**ileS – Isoleucine--tRNA ligase in Escherichia coli [P00956]**

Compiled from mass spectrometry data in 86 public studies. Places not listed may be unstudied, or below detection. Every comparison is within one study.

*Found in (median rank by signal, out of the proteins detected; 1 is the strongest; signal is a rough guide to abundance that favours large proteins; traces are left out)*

- cultured cells (Escherichia coli with Escherichia virus T7): rank 110 of 2700 (1 study)
- cultured cells (Escherichia coli with Piromyces finnis): rank 120 of 1600 (1 study)
- cultured cells (Escherichia coli with Eggerthella lenta): rank 120 of 1300 (1 study)
- cultured cells: rank 140 of 1600 (73 studies, middle half 86 to 220)
- biofilm: rank 280 of 2100 (2 studies, 220 to 350)
- cultured cells (Escherichia coli with Escherichia phage hildybeyeler): rank 360 of 2400 (1 study)
- adhered cells: rank 290 of 950 (1 study)
- SNU-C5 cells (Homo sapiens with Escherichia coli): rank 2600 of 9100 (1 study)

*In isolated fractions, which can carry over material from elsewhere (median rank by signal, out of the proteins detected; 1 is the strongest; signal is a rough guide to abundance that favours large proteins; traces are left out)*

- cultured cells, OOPS interphase: rank 13 of 1100 (1 study)
- culture medium (Escherichia phage lambda with Escherichia coli): rank 89 of 1500 (1 study)
- cultured cells, 20S particles: rank 89 of 1100 (1 study)
- cultured cells, 30S ribosomal particles: rank 100 of 1000 (1 study)
- cultured cells, Tris-soluble fraction: rank 99 of 830 (1 study)
- cultured cells, soluble high molecular weight fraction: rank 170 of 1800 (1 study)
- cultured cells, extracellular vesicles: rank 120 of 750 (1 study)
- cultured cells, soluble fraction: rank 210 of 2100 (1 study)
- cultured cells, 40S particles: rank 180 of 1000 (1 study)
- cultured cells, membrane vesicles, gradient fraction 10: rank 230 of 1100 (1 study)
- cultured cells, 50S ribosomal particles: rank 200 of 860 (1 study)
- cultured cells, membrane vesicles: rank 300 of 1500 (1 study)
- cultured cells, inclusion bodies: rank 260 of 1100 (1 study)
- cultured cells, insoluble fraction: rank 290 of 1500 (2 studies, 140 to 440)
- cultured cells, membrane vesicles, gradient fraction 2: rank 210 of 760 (1 study)
- cultured cells, protein aggregates: rank 400 of 2400 (1 study)
- cultured cells, membrane vesicles, gradient fraction 11: rank 370 of 1900 (1 study)
- cultured cells, membrane vesicles, gradient fraction 8: rank 390 of 2000 (1 study)
- cultured cells, membrane vesicles, gradient fraction 7: rank 410 of 2000 (1 study)
- cultured cells, membrane vesicles, gradient fraction 6: rank 450 of 2000 (1 study)
- cultured cells, membranes: rank 470 of 2000 (1 study)
- cultured cells, membrane vesicles, gradient fraction 3: rank 440 of 1600 (1 study)
- cultured cells, membrane vesicles, gradient fraction 5: rank 510 of 2000 (1 study)
- cultured cells, membrane vesicles, gradient fraction 4: rank 530 of 2000 (1 study)

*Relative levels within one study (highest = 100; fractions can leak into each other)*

- fractions of cultured cells: Tris-soluble fraction 100, Tris/Triton X-100-soluble fraction 1

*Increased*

- dnaKJ and lon deletion vs wild type [Escherichia coli MG1655 cells grown in LB]: 1.5-fold (n=2)
- editing-deficient IleRS vs wild-type IleRS, both with clpB deletion and no added amino acid [Escherichia coli K-12 cells]: 1.7-fold (n=4)
- editing-deficient IleRS vs wild-type IleRS, both with clpB deletion and valine added [Escherichia coli K-12 cells]: 2.1-fold (n=4)
- editing-deficient IleRS vs wild-type IleRS, both with clpB deletion and norvaline added [Escherichia coli K-12 cells]: 2.1-fold (n=4)
- EPEC-0 infection (2 h) vs uninfected [human SNU-C5 colorectal cancer cells]: 11-fold (n=2)
- EPEC-1 infection (2 h) vs uninfected [human SNU-C5 colorectal cancer cells]: 54-fold (n=2)
- EPEC-2 infection (2 h) vs uninfected [human SNU-C5 colorectal cancer cells]: 44-fold (n=2)
- EPEC-1 TirAA infection (2 h) vs uninfected [human SNU-C5 colorectal cancer cells]: 66-fold (n=2)

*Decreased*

- exponential phase vs lag phase [OOPS interphase (protein-RNA adducts) from UV-cross-linked Escherichia coli K-12 DH5α cells grown in M9LB medium]: 1.3-fold (n=3)

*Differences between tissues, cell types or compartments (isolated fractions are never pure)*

- Tris/Triton X-100-soluble fraction vs Tris-soluble fraction [Escherichia coli K-12 MG1655 cells grown in LB to early stationary phase]: 120-fold lower (n=3)
- outer membrane vesicles vs parent whole bacteria [Escherichia coli cultured cells]: 2.6-fold higher (n=3)